== Protein mono-ADP-ribosyltransferase PARP3 (PARP3) in Gallus gallus [E1BSI0] ==

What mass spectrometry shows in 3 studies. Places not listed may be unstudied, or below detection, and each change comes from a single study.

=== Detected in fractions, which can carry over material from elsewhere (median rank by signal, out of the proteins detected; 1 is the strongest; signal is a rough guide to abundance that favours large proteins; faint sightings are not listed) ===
DT40 cells, chromatin | #880 of 4200 (1 study)

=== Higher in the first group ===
day 15 vs day 1 of chondrogenic culture — chondrogenic micromass cultures from chicken embryonic limb bud chondroprogenitor cells — 3.1× (n=3)
day 6 vs day 1 of chondrogenic culture — chondrogenic micromass cultures from chicken embryonic limb bud chondroprogenitor cells — 2.6× (n=3)

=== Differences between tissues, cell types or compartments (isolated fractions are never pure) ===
migrasomes (collagen) vs cell body — Gallus gallus embryo cells — 2.5× lower (n=3)
migrasomes (trypsin) vs cell body — Gallus gallus embryo cells — 2.1× lower (n=2)